# PA14_59150 (Single-stranded DNA-binding protein) in Pseudomonas aeruginosa

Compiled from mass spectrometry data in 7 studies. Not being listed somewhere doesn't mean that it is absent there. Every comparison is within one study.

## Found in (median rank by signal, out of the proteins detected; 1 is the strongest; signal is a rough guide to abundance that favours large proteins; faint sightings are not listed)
- cultured cells: #1100 of 2400 (5 studies, 660 to 1700)
- pellicle biofilm: #1200 of 1800 (1 study)

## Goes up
- nutrient-replete growth vs 48 h nitrogen starvation [Pseudomonas aeruginosa UCBPP-PA14 cells in MOPS minimal medium]: 12-fold (n=4)
- 6 h vs 1 h of growth [Pseudomonas aeruginosa PA14 liquid cultures]: 1.6-fold (n=4)

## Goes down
- 24 h carbon starvation (after nitrogen starvation) vs 48 h nitrogen starvation [Pseudomonas aeruginosa UCBPP-PA14 cells in MOPS minimal medium]: 2.5-fold (n=4)